C8B (Complement component 8 subunit beta), Canis lupus [E2R141]

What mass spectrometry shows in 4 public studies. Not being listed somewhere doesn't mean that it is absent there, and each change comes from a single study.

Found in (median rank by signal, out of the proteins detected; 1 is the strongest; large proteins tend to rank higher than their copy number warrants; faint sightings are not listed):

blood plasma [#110 of 220 (1 study)]
cerebrospinal fluid [#300 of 1000 (1 study)]
mammary tumor [#720 of 2000 (1 study)]

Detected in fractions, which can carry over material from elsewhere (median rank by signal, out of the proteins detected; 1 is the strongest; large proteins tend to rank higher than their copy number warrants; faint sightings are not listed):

blood serum, depleted of abundant proteins [#62 of 370 (1 study)]
cerebrospinal fluid, SEC fraction 4 [#140 of 1100 (1 study)]
cerebrospinal fluid, SEC fraction 5 [#150 of 1200 (1 study)]
cerebrospinal fluid, extracellular vesicles [#240 of 1300 (1 study)]
cerebrospinal fluid, depleted of abundant proteins [#280 of 1100 (1 study)]

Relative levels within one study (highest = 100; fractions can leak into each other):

fractions of cerebrospinal fluid: SEC fraction 4 100, SEC fraction 5 61, extracellular vesicles 45, depleted of abundant proteins 25, down to whole 17

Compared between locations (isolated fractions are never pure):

SEC fraction 3 (EV-enriched) vs intact CSF [pooled cerebrospinal fluid from dogs]: 2.5x higher (n=3)
SEC fraction 3 vs SEC fraction 4 [pooled cerebrospinal fluid from dogs]: 2.6x lower (n=3)